# OsJ_16515 (DUF4005 domain-containing protein), Oryza sativa

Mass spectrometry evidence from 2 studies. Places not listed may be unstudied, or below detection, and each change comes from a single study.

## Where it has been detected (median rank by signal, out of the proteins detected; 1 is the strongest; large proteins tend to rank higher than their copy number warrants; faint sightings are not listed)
cultured cells: #890 of 1900 (1 study)

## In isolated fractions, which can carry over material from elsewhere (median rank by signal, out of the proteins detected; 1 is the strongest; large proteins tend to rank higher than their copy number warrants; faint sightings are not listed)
etiolated seedling, plasma membrane: #45 of 1500 (1 study)
leaf, plasma membrane: #140 of 2000 (1 study)